== HEL-S-89n 78 kDa glucose-regulated protein, Homo sapiens [V9HWB4] ==

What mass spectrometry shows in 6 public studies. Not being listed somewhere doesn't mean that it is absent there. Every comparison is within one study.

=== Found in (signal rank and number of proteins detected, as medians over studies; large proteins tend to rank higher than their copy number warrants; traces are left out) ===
coronary artery smooth muscle cells | #17 of 3600 (2 studies)
T2 cells | #66 of 4700 (1 study)
mitral valve | #75 of 780 (1 study)

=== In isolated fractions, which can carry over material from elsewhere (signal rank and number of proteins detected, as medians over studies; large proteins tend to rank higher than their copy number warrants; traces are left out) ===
monocyte-derived macrophages, cell surface | #36 of 890 (1 study)
RPE-1 cells, cell-derived extracellular matrix | #88 of 1200 (1 study)